Protein content of the cytosolic fraction of human HCA2 dermal fibroblasts

HCA2 human dermal fibroblasts were lysed by passage through a fine needle in hypotonic buffer. Nuclei and mitochondria were removed by low- and medium-speed spins, and membranes by ultracentrifugation at 100,000 × g. The remaining supernatant served as a model of the cytoplasm that polycationic gene delivery vectors meet after entering cells. Abundance is estimated from counts of identified spectra.

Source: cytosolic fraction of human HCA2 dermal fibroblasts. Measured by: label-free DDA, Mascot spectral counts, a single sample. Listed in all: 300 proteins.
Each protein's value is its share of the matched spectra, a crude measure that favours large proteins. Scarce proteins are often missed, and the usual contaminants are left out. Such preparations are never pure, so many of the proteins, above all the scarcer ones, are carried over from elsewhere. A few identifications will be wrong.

| gene | protein | share (%) | known location |
| --- | --- | --- | --- |
| MYH9 | Myosin-9 | 4.4 | cytoplasm and cytoskeleton |
| VIM | Vimentin | 4.3 | cytoplasm and cytoskeleton |
| FLNA | Filamin-A | 2.7 | cytoplasm and cell cortex |
| ACTB/ACTG1 | Actin, cytoplasmic 1 | 2.6 | cytoplasm and cytoskeleton |
| AHNAK | Neuroblast differentiation-associated protein AHNAK | 2.1 | nucleus |
| ACTN1 | Alpha-actinin-1 | 2 | cytoplasm and cytoskeleton |
| ENO1 | Alpha-enolase | 1.6 | cytoplasm and cell membrane |
| PFN1 | Profilin-1 | 1.5 | cytoplasm and cytoskeleton |
| VCL | Vinculin | 1.4 | cell membrane and cell junction |
| PLEC | Plectin | 1.2 | cytoplasm and cytoskeleton |
| IQGAP1 | Ras GTPase-activating-like protein IQGAP1 | 1.2 | cell membrane and nucleus |
| ACTN4 | Alpha-actinin-4 | 1.1 | nucleus and cytoplasm |
| TLN1 | Talin-1 | 1.1 | cell projection and ruffle membrane |
| HSP90AA1 | Heat shock protein HSP 90-alpha | 1.1 | nucleus and cytoplasm |
| PKM | Pyruvate kinase PKM | 1.1 | cytoplasm and nucleus |
| HSPA8 | Heat shock cognate 71 kDa protein | 1.1 | cytoplasm and melanosome |
| CLTC | Clathrin heavy chain 1 | 0.95 | cytoplasmic vesicle membrane and membrane |
| EEF2 | Elongation factor 2 | 0.92 | cytoplasm and nucleus |
| PLS3 | Plastin-3 | 0.79 | cytoplasm |
| FLNC | Filamin-C | 0.79 | cytoplasm and membrane |
| HSP90AB1 | Heat shock protein HSP 90-beta | 0.76 | cytoplasm and melanosome |
| TPI1 | Triosephosphate isomerase | 0.76 | cytoplasm |
| GAPDH | Glyceraldehyde-3-phosphate dehydrogenase | 0.73 | cytoplasm and cytosol |
| TUBB | Tubulin beta chain | 0.73 | cytoplasm and cytoskeleton |
| FLNB | Filamin-B | 0.73 | cytoplasm and cell cortex |
| YWHAQ | 14-3-3 protein theta | 0.7 | cytoplasm |
| P4HB | Protein disulfide-isomerase | 0.7 | endoplasmic reticulum and melanosome |
| DPYSL2 | Dihydropyrimidinase-related protein 2 | 0.67 | cytoplasm and cytosol |
| EEA1 | Early endosome antigen 1 | 0.67 | cytoplasm and early endosome membrane |
| TUBA1B | Tubulin alpha-1B chain | 0.67 | cytoplasm and cytoskeleton |
| EEF1A1/EEF1A1P5 | Elongation factor 1-alpha 1 | 0.67 | cytoplasm and nucleus |
| LMNA | Prelamin-A/C | 0.67 | nucleus and nucleoplasm |
| TUBB4B | Tubulin beta-4B chain | 0.64 | cytoplasm and cytoskeleton |
| MSN | Moesin | 0.6 | cell membrane and cytoplasm |
| YWHAE | 14-3-3 protein epsilon | 0.6 | nucleus and cytoplasm |
| LGALS1 | Galectin-1 | 0.57 | secreted and extracellular space |
| HSPA5 | Endoplasmic reticulum chaperone BiP | 0.57 | endoplasmic reticulum and melanosome |
| YWHAZ | 14-3-3 protein zeta/delta | 0.57 | cytoplasm and melanosome |
| CLIC1 | Chloride intracellular channel protein 1 | 0.54 | nucleus and cytoplasm |
| PDIA3 | Protein disulfide-isomerase A3 | 0.54 | endoplasmic reticulum and melanosome |
| PLIN3 | Perilipin-3 | 0.54 | lipid droplet and endosome membrane |
| PRDX1 | Peroxiredoxin-1 | 0.51 | cytoplasm and melanosome |
| TPM4 | Tropomyosin alpha-4 chain | 0.51 | cytoplasm and cytoskeleton |
| HSPA4 | Heat shock 70 kDa protein 4 | 0.51 | cytoplasm |
| VCP | Transitional endoplasmic reticulum ATPase | 0.51 | cytoplasm and cytosol |
| NME1 | Nucleoside diphosphate kinase A | 0.51 | cytoplasm and nucleus |
| PPIA | Peptidyl-prolyl cis-trans isomerase A | 0.48 | cytoplasm and secreted |
| GSTP1 | Glutathione S-transferase P | 0.48 | cytoplasm and mitochondrion |
| EIF4A1 | Eukaryotic initiation factor 4A-I | 0.48 | cytoplasm and perinuclear region |
| LDHB | L-lactate dehydrogenase B chain | 0.44 | cytoplasm and mitochondrion |
| PGD | 6-phosphogluconate dehydrogenase, decarboxylating | 0.44 | cytoplasm |
| ALDOA | Fructose-bisphosphate aldolase A | 0.44 | cytoplasm and myofibril |
| CALD1 | Caldesmon | 0.44 | cytoplasm and cytoskeleton |
| TPM1 | Tropomyosin alpha-1 chain | 0.44 | cytoplasm and cytoskeleton |
| MAP4 | Microtubule-associated protein 4 | 0.41 | cytoplasm and cytoskeleton |
| MYL6 | Myosin light polypeptide 6 | 0.41 |  |
| SPTBN1 | Spectrin beta chain, non-erythrocytic 1 | 0.41 | cytoplasm and cytoskeleton |
| S100A6 | Protein S100-A6 | 0.41 | nucleus and cytoplasm |
| HSP90B1 | Endoplasmin | 0.41 | endoplasmic reticulum and sarcoplasmic reticulum lumen |
| UBA1 | Ubiquitin-like modifier-activating enzyme 1 | 0.41 | cytoplasm and mitochondrion |
| LDHA | L-lactate dehydrogenase A chain | 0.41 | cytoplasm |
| PARK7 | Parkinson disease protein 7 | 0.38 | cell membrane and cytoplasm |
| PRKCSH | Glucosidase 2 subunit beta | 0.38 | endoplasmic reticulum |
| TAGLN | Transgelin | 0.38 | cytoplasm |
| SPTAN1 | Spectrin alpha chain, non-erythrocytic 1 | 0.38 | cytoplasm and cytoskeleton |
| RNH1 | Ribonuclease inhibitor | 0.38 | cytoplasm and nucleus |
| TAGLN2 | Transgelin-2 | 0.35 |  |
| FSCN1 | Fascin | 0.35 | cytoplasm and cytosol |
| CLIC4 | Chloride intracellular channel protein 4 | 0.35 | cytoplasm and cytoskeleton |
| HNRNPK | Heterogeneous nuclear ribonucleoprotein K | 0.35 | cytoplasm and nucleus |
| NPEPPS | Puromycin-sensitive aminopeptidase | 0.35 | cytoplasm and cytosol |
| CAP1 | Adenylyl cyclase-associated protein 1 | 0.35 | cell membrane |
| HSPB1 | Heat shock protein beta-1 | 0.35 | cytoplasm and nucleus |
| CALU | Calumenin | 0.32 | endoplasmic reticulum and Golgi |
| CRABP2 | Cellular retinoic acid-binding protein 2 | 0.32 | cytoplasm and endoplasmic reticulum |
| AARS1 | Alanine--tRNA ligase, cytoplasmic | 0.32 | cytoplasm and nucleus |
| CSE1L | Exportin-2 | 0.32 | cytoplasm and nucleus |
| STMN1 | Stathmin | 0.32 | cytoplasm and cytoskeleton |
| DUT | Deoxyuridine 5'-triphosphate nucleotidohydrolase, mitochondrial | 0.32 | nucleus and mitochondrion |
| EIF5A/EIF5A2/EIF5AL1 | Eukaryotic translation initiation factor 5A-1 | 0.32 | cytoplasm and nucleus |
| ANXA2 | Annexin A2 | 0.32 | secreted and extracellular space |
| STIP1 | Stress-induced-phosphoprotein 1 | 0.32 | cytoplasm and nucleus |
| UCHL1 | Ubiquitin carboxyl-terminal hydrolase isozyme L1 | 0.32 | cytoplasm and endoplasmic reticulum |
| PRDX5 | Peroxiredoxin-5, mitochondrial | 0.32 | mitochondrion and cytoplasm |
| PDLIM1 | PDZ and LIM domain protein 1 | 0.32 | cytoplasm and cytoskeleton |
| DDB1 | DNA damage-binding protein 1 | 0.32 | cytoplasm and nucleus |
| GSN | Gelsolin | 0.32 | cytoplasm and cytoskeleton |
| KHSRP | Far upstream element-binding protein 2 | 0.32 | nucleus and cytoplasm |
| PGK1 | Phosphoglycerate kinase 1 | 0.32 | cytoplasm and cytosol |
| PHGDH | D-3-phosphoglycerate dehydrogenase | 0.29 |  |
| TKT | Transketolase | 0.29 |  |
| PGM1 | Phosphoglucomutase-1 | 0.29 | cytoplasm |
| SSB | Lupus La protein | 0.29 | nucleus |
| NACA | Nascent polypeptide-associated complex subunit alpha, muscle-specific form | 0.29 | cytoplasm and nucleus |
| KPNB1 | Importin subunit beta-1 | 0.29 | cytoplasm and nucleus |
| PRDX6 | Peroxiredoxin-6 | 0.29 | cytoplasm and lysosome |
| HDGF | Hepatoma-derived growth factor | 0.29 | nucleus and cytoplasm |
| SERPINB6 | Serpin B6 | 0.25 | cytoplasm |
| ARHGDIA | Rho GDP-dissociation inhibitor 1 | 0.25 | cytoplasm |
| MYL12A/MYL12B | Myosin regulatory light chain 12A | 0.25 |  |
| GPI | Glucose-6-phosphate isomerase | 0.25 | cytoplasm and secreted |
| YWHAB | 14-3-3 protein beta/alpha | 0.25 | cytoplasm and melanosome |
| PDIA4 | Protein disulfide-isomerase A4 | 0.25 | endoplasmic reticulum and melanosome |
| C3 | Complement C3 | 0.25 | secreted and cell surface |
| YWHAG | 14-3-3 protein gamma | 0.25 | cytoplasm and cytosol |
| EEF1G | Elongation factor 1-gamma | 0.25 |  |
| CALM1/CALM2/CALM3 | Calmodulin-1 | 0.25 | cytoplasm and cytoskeleton |
| PCNA | Proliferating cell nuclear antigen | 0.25 | nucleus |
| YWHAH | 14-3-3 protein eta | 0.25 |  |
| DPYSL3 | Dihydropyrimidinase-related protein 3 | 0.25 | cytoplasm and cell projection |
| MARCKS | Myristoylated alanine-rich C-kinase substrate | 0.25 | cell membrane and cytoplasm |
| CAPZB | F-actin-capping protein subunit beta | 0.25 | cytoplasm and cytoskeleton |
| CTTN | Src substrate cortactin | 0.25 | cytoplasm and cytoskeleton |
| FASN | Fatty acid synthase | 0.25 | cytoplasm and melanosome |
| CFL1 | Cofilin-1 | 0.25 | nucleus and cytoplasm |
| USP5 | Ubiquitin carboxyl-terminal hydrolase 5 | 0.22 | cytoplasm and stress granule |
| IPO5 | Importin-5 | 0.22 | cytoplasm and nucleus |
| TPM3 | Tropomyosin alpha-3 chain | 0.22 | cytoplasm and cytoskeleton |
| AKR1B1 | Aldo-keto reductase family 1 member B1 | 0.22 | cytoplasm |
| TPD52L2 | Tumor protein D54 | 0.22 |  |
| PDIA6 | Protein disulfide-isomerase A6 | 0.22 | endoplasmic reticulum and cell membrane |
| HSPA1A/HSPA1B | Heat shock 70 kDa protein 1A | 0.22 | cytoplasm and nucleus |
| ANP32B | Acidic leucine-rich nuclear phosphoprotein 32 family member B | 0.22 | nucleus and cytoplasm |
| NARS1 | Asparagine--tRNA ligase, cytoplasmic | 0.22 | cytoplasm |
| EFHD2 | EF-hand domain-containing protein D2 | 0.22 | membrane raft |
| RCN1 | Reticulocalbin-1 | 0.22 | endoplasmic reticulum |
| GDI2 | Rab GDP dissociation inhibitor beta | 0.22 | cytoplasm and membrane |
| PABPC1 | Polyadenylate-binding protein 1 | 0.22 | cytoplasm and stress granule |
| PEBP1 | Phosphatidylethanolamine-binding protein 1 | 0.22 | cytoplasm |
| LIMA1 | LIM domain and actin-binding protein 1 | 0.22 | cytoplasm and cell junction |
| AHCY | Adenosylhomocysteinase | 0.22 | cytoplasm and melanosome |
| RAD23B | UV excision repair protein RAD23 homolog B | 0.22 | nucleus and cytoplasm |
| RAB11A/RAB11B | Ras-related protein Rab-11A | 0.22 | cell membrane and endosome membrane |
| PYGB | Glycogen phosphorylase, brain form | 0.22 |  |
| LASP1 | LIM and SH3 domain protein 1 | 0.19 | cytoplasm and cell cortex |
| GLRX3 | Glutaredoxin-3 | 0.19 | cytoplasm and cytosol |
| TARS1 | Threonine--tRNA ligase 1, cytoplasmic | 0.19 | cytoplasm |
| GSTO1 | Glutathione S-transferase omega-1 | 0.19 | cytoplasm and cytosol |
| SET | Protein SET | 0.19 | cytoplasm and cytosol |
| TBCA | Tubulin-specific chaperone A | 0.19 | cytoplasm and cytoskeleton |
| UBE2N | Ubiquitin-conjugating enzyme E2 N | 0.19 | nucleus and cytoplasm |
| TXNL1 | Thioredoxin-like protein 1 | 0.19 | cytoplasm and nucleus |
| YARS1 | Tyrosine--tRNA ligase, cytoplasmic | 0.19 | cytoplasm and nucleus |
| NAP1L1 | Nucleosome assembly protein 1-like 1 | 0.19 | nucleus and melanosome |
| RBBP4 | Histone-binding protein RBBP4 | 0.19 | nucleus and chromosome |
| RAC1/RAC3 | Ras-related C3 botulinum toxin substrate 1 | 0.19 | cell membrane and melanosome |
| TNPO1 | Transportin-1 | 0.19 | cytoplasm and nucleus |
| PSMD9 | 26S proteasome non-ATPase regulatory subunit 9 | 0.19 |  |
| PRKAR1A | cAMP-dependent protein kinase type I-alpha regulatory subunit | 0.19 | cell membrane |
| IFIT3 | Interferon-induced protein with tetratricopeptide repeats 3 | 0.19 | cytoplasm and mitochondrion |
| GLO1 | Lactoylglutathione lyase | 0.19 |  |
| ANXA5 | Annexin A5 | 0.19 |  |
| PPP1R7 | Protein phosphatase 1 regulatory subunit 7 | 0.19 | nucleus |
| NASP | Nuclear autoantigenic sperm protein | 0.19 | cytoplasm and nucleus |
| PSME1 | Proteasome activator complex subunit 1 | 0.19 |  |
| MDH1 | Malate dehydrogenase, cytoplasmic | 0.19 | cytoplasm and cytosol |
| ESD | S-formylglutathione hydrolase | 0.19 | cytoplasm and cytoplasmic vesicle |
| CAPNS1 | Calpain small subunit 1 | 0.19 | cytoplasm and cell membrane |
| CORO1B | Coronin-1B | 0.19 | cytoplasm and cytoskeleton |
| ARF1/ARF3 | ADP-ribosylation factor 1 | 0.19 | Golgi and synapse |
| DCTN2 | Dynactin subunit 2 | 0.19 | cytoplasm and cytoskeleton |
| CAVIN1 | Caveolae-associated protein 1 | 0.19 | membrane and caveola |
| BASP1 | Brain acid soluble protein 1 | 0.19 | cell membrane and cell projection |
| OTUB1 | Ubiquitin thioesterase OTUB1 | 0.19 | cytoplasm |
| CAND1 | Cullin-associated NEDD8-dissociated protein 1 | 0.19 | cytoplasm and nucleus |
| SMS | Spermine synthase | 0.19 |  |
| CNN2 | Calponin-2 | 0.19 |  |
| CSTB | Cystatin-B | 0.19 | cytoplasm and nucleus |
| CBR3 | Carbonyl reductase [NADPH] 3 | 0.16 | cytoplasm |
| CMPK1 | UMP-CMP kinase | 0.16 | nucleus and cytoplasm |
| PBK | Lymphokine-activated killer T-cell-originated protein kinase | 0.16 |  |
| AHNAK2 | Protein AHNAK2 | 0.16 | nucleus |
| EEF1D | Elongation factor 1-delta | 0.16 | nucleus |
| PPP2R1A | Serine/threonine-protein phosphatase 2A 65 kDa regulatory subunit A alpha isoform | 0.16 | cytoplasm and nucleus |
| SAE1 | SUMO-activating enzyme subunit 1 | 0.16 | nucleus |
| AHCYL1/AHCYL2 | S-adenosylhomocysteine hydrolase-like protein 1 | 0.16 | endoplasmic reticulum and cytoplasm |
| NCL | Nucleolin | 0.16 | nucleus and nucleolus |
| SNX3 | Sorting nexin-3 | 0.16 | early endosome and cytoplasmic vesicle |
| HNRNPH1 | Heterogeneous nuclear ribonucleoprotein H | 0.16 | nucleus and nucleoplasm |
| CAPZA1 | F-actin-capping protein subunit alpha-1 | 0.16 | cytoplasm and cytoskeleton |
| TXN | Thioredoxin | 0.16 | nucleus and cytoplasm |
| STRAP | Serine-threonine kinase receptor-associated protein | 0.16 | cytoplasm and nucleus |
| SCIN | Adseverin | 0.16 |  |
| DBN1 | Drebrin | 0.16 | cytoplasm and cell projection |
| FUBP1 | Far upstream element-binding protein 1 | 0.16 | nucleus |
| ACLY | ATP-citrate synthase | 0.16 | cytoplasm and cytosol |
| EIF6 | Eukaryotic translation initiation factor 6 | 0.16 | cytoplasm and nucleus |
| PTGES3 | Prostaglandin E synthase 3 | 0.16 | cytoplasm |
| TXNDC5 | Thioredoxin domain-containing protein 5 | 0.16 | endoplasmic reticulum |
| TRIP13 | Pachytene checkpoint protein 2 homolog | 0.16 |  |
| TRIM28 | Transcription intermediary factor 1-beta | 0.16 | nucleus |
| HSPD1 | 60 kDa heat shock protein, mitochondrial | 0.16 | mitochondrion |
| GLOD4 | Glyoxalase domain-containing protein 4 | 0.13 | mitochondrion |
| IPO7 | Importin-7 | 0.13 | cytoplasm and nucleus |
| MTPN | Myotrophin | 0.13 | cytoplasm and nucleus |
| CLEC3B | Tetranectin | 0.13 | secreted |
| MCM6 | DNA replication licensing factor MCM6 | 0.13 | nucleus and chromosome |
| GBE1 | 1,4-alpha-glucan-branching enzyme | 0.13 |  |
| MIF | Macrophage migration inhibitory factor | 0.13 | secreted and cytoplasm |
| PSMA5 | Proteasome subunit alpha type-5 | 0.13 | cytoplasm and nucleus |
| NDRG1 | Protein NDRG1 | 0.13 | cytoplasm and cytosol |
| NQO1 | NAD(P)H dehydrogenase [quinone] 1 | 0.13 | cytoplasm and cytosol |
| PDCD5 | Programmed cell death protein 5 | 0.13 |  |
| GMFB | Glia maturation factor beta | 0.13 |  |
| SOD2 | Superoxide dismutase [Mn], mitochondrial | 0.13 | mitochondrion |
| SARS1 | Serine--tRNA ligase, cytoplasmic | 0.13 | cytoplasm and nucleus |
| TALDO1 | Transaldolase | 0.13 | nucleus and cytoplasm |
| HSPE1 | 10 kDa heat shock protein, mitochondrial | 0.13 | mitochondrion |
| VASN | Vasorin | 0.13 | membrane and secreted |
| SUB1 | Activated RNA polymerase II transcriptional coactivator p15 | 0.13 | nucleus |
| FKBP1A | Peptidyl-prolyl cis-trans isomerase FKBP1A | 0.13 | cytoplasm and cytosol |
| TXNRD1 | Thioredoxin reductase 1, cytoplasmic | 0.13 | cytoplasm and nucleus |
| FKBP4 | Peptidyl-prolyl cis-trans isomerase FKBP4 | 0.13 | cytoplasm and cytosol |
| BLVRB | Flavin reductase (NADPH) | 0.13 | cytoplasm |
| CNN3 | Calponin-3 | 0.13 |  |
| TUBB3 | Tubulin beta-3 chain | 0.13 | cytoplasm and cytoskeleton |
| SKP1 | S-phase kinase-associated protein 1 | 0.13 |  |
| PRDX2 | Peroxiredoxin-2 | 0.13 | cytoplasm |
| ARPC5 | Actin-related protein 2/3 complex subunit 5 | 0.13 | cytoplasm and cytoskeleton |
| BOLA2 | BolA-like protein 2 | 0.13 | cytoplasm and nucleus |
| CD44 | CD44 antigen | 0.13 | cell membrane and cell projection |
| HSPA9 | Stress-70 protein, mitochondrial | 0.13 |  |
| KRT7 | Keratin, type II cytoskeletal 7 | 0.13 | cytoplasm |
| NUDC | Nuclear migration protein nudC | 0.13 | cytoplasm and cytoskeleton |
| CSDE1 | Cold shock domain-containing protein E1 | 0.13 | cytoplasm and stress granule |
| CSRP1 | Cysteine and glycine-rich protein 1 | 0.13 | nucleus |
| ERP29 | Endoplasmic reticulum resident protein 29 | 0.13 | endoplasmic reticulum and melanosome |
| NME2 | Nucleoside diphosphate kinase B | 0.13 | cytoplasm and cell projection |
| BCAT1 | Branched-chain-amino-acid aminotransferase, cytosolic | 0.13 | cytoplasm |
| PCBP1 | Poly(rC)-binding protein 1 | 0.13 | nucleus and cytoplasm |
| XPO1 | Exportin-1 | 0.13 | cytoplasm and nucleus |
| GANAB | Neutral alpha-glucosidase AB | 0.13 | endoplasmic reticulum and Golgi |
| ALDH9A1 | 4-trimethylaminobutyraldehyde dehydrogenase | 0.095 | cytoplasm and cytosol |
| CORO1C | Coronin-1C | 0.095 | cell membrane and cell projection |
| CLIP1 | CAP-Gly domain-containing linker protein 1 | 0.095 | cytoplasm and cytoskeleton |
| XRCC6 | X-ray repair cross-complementing protein 6 | 0.095 | nucleus and chromosome |
| PGM3 | Phosphoacetylglucosamine mutase | 0.095 |  |
| TUBB2A | Tubulin beta-2A chain | 0.095 | cytoplasm and cytoskeleton |
| ZPR1 | Zinc finger protein ZPR1 | 0.095 | nucleus and nucleolus |
| FHL1 | Four and a half LIM domains protein 1 | 0.095 | cytoplasm and nucleus |
| TXNDC17 | Thioredoxin domain-containing protein 17 | 0.095 | cytoplasm |
| DBNL | Drebrin-like protein | 0.095 | cytoplasm and cytoskeleton |
| ST13/ST13P4 | Hsc70-interacting protein | 0.095 | cytoplasm |
| FKBP10 | Peptidyl-prolyl cis-trans isomerase FKBP10 | 0.095 | endoplasmic reticulum |
| PSMD2 | 26S proteasome non-ATPase regulatory subunit 2 | 0.095 |  |
| VPS35 | Vacuolar protein sorting-associated protein 35 | 0.095 | cytoplasm and membrane |
| ARL3 | ADP-ribosylation factor-like protein 3 | 0.095 | Golgi and cytoplasm |
| SPARC | SPARC | 0.095 | secreted and extracellular space |
| SRM | Spermidine synthase | 0.095 |  |
| SNAP29 | Synaptosomal-associated protein 29 | 0.095 | cytoplasm and Golgi |
| SH3GL1 | Endophilin-A2 | 0.095 | cytoplasm and early endosome membrane |
| S100A4 | Protein S100-A4 | 0.095 | secreted and nucleus |
| ACP1 | Low molecular weight phosphotyrosine protein phosphatase | 0.095 | cytoplasm |
| EIF4H | Eukaryotic translation initiation factor 4H | 0.095 | cytoplasm and perinuclear region |
| PGM2 | Phosphopentomutase | 0.095 | cytoplasm and cytosol |
| PXN | Paxillin | 0.095 | cytoplasm and cytoskeleton |
| NUDT5 | ADP-sugar pyrophosphatase | 0.095 | nucleus |
| MYG1 | MYG1 exonuclease | 0.095 | nucleus and nucleoplasm |
| MAPK1 | Mitogen-activated protein kinase 1 | 0.095 | cytoplasm and cytoskeleton |
| MCM3 | DNA replication licensing factor MCM3 | 0.095 | nucleus and chromosome |
| MANF | Mesencephalic astrocyte-derived neurotrophic factor | 0.095 | secreted and endoplasmic reticulum |
| PDCD6IP | Programmed cell death 6-interacting protein | 0.095 | cytoplasm and cytosol |
| SWAP70 | Switch-associated protein 70 | 0.095 | cytoplasm and cell membrane |
| TPT1 | Translationally-controlled tumor protein | 0.095 | cytoplasm |
| OPTN | Optineurin | 0.095 | cytoplasm and perinuclear region |
| NAP1L4 | Nucleosome assembly protein 1-like 4 | 0.095 | nucleus and cytoplasm |
| NPM1 | Nucleophosmin | 0.095 | nucleus and nucleolus |
| PLS1 | Plastin-1 | 0.095 | cytoplasm and cell projection |
| NAMPT | Nicotinamide phosphoribosyltransferase | 0.095 | nucleus and cytoplasm |
| MAPRE1 | Microtubule-associated protein RP/EB family member 1 | 0.095 | cytoplasm and cytoskeleton |
| LGALS3 | Galectin-3 | 0.095 | cytoplasm and nucleus |
| KTN1 | Kinectin | 0.095 | endoplasmic reticulum |
| CDC37 | Hsp90 co-chaperone Cdc37 | 0.095 | cytoplasm |
| JPT2 | Jupiter microtubule associated homolog 2 | 0.095 | cytoplasm and nucleus |
| PPA1 | Inorganic pyrophosphatase | 0.095 | cytoplasm |
| IMPDH2 | Inosine-5'-monophosphate dehydrogenase 2 | 0.095 | cytoplasm and nucleus |
| HSBP1 | Heat shock factor-binding protein 1 | 0.095 | nucleus |
| HMGCS1 | Hydroxymethylglutaryl-CoA synthase, cytoplasmic | 0.095 | cytoplasm |
| DUSP3 | Dual specificity protein phosphatase 3 | 0.095 | nucleus and cytoplasm |
| GSPT1/GSPT2 | Eukaryotic peptide chain release factor GTP-binding subunit ERF3A | 0.095 |  |
| NSFL1C | NSFL1 cofactor p47 | 0.095 | nucleus and Golgi |
| PEA15 | Astrocytic phosphoprotein PEA-15 | 0.095 | cytoplasm |
| ACTA2/ACTC1/ACTG2/… | Actin, aortic smooth muscle | 0.095 | cytoplasm and cytoskeleton |
| PEPD | Xaa-Pro dipeptidase | 0.095 |  |
| SRP9 | Signal recognition particle 9 kDa protein | 0.095 | cytoplasm |
| SERPINH1 | Serpin H1 | 0.095 | endoplasmic reticulum |
| SCRN1 | Secernin-1 | 0.095 | cytoplasm |
| EZR | Ezrin | 0.095 | apical cell membrane and cell projection |
| UBA52/RPS27A/UBB/… | Ubiquitin-ribosomal protein eL40 fusion protein | 0.095 | cytoplasm and nucleus |
| ARHGAP1 | Rho GTPase-activating protein 1 | 0.095 | cytoplasm |
| RCN3 | Reticulocalbin-3 | 0.095 | endoplasmic reticulum |
| RAN | GTP-binding nuclear protein Ran | 0.095 | nucleus and cytoplasm |
| ADSS2 | Adenylosuccinate synthetase isozyme 2 | 0.095 | cytoplasm and mitochondrion |
| ENO2 | Gamma-enolase | 0.095 | cytoplasm and cell membrane |
| PFN2 | Profilin-2 | 0.095 | cytoplasm and cytoskeleton |
| PPIH | Peptidyl-prolyl cis-trans isomerase H | 0.095 | nucleus and cytoplasm |
| PPP1CA | Serine/threonine-protein phosphatase PP1-alpha catalytic subunit | 0.095 | cytoplasm and nucleus |
| DCN | Decorin | 0.095 | secreted and extracellular space |
| PFDN2 | Prefoldin subunit 2 | 0.095 | nucleus and cytoplasm |
| CAST | Calpastatin | 0.095 |  |

Cytoskeletal proteins dominate, led by myosin-9, vimentin, filamin A, actin and alpha-actinin-1, together with chaperones, glycolytic enzymes and 14-3-3 proteins. The ER-lumen chaperones BiP, protein disulfide-isomerase and PDIA3 are present, as are lamin A/C and early endosome antigen 1. This suggests the fraction is not pure cytosol and carries some organelle and nuclear material released during mechanical lysis.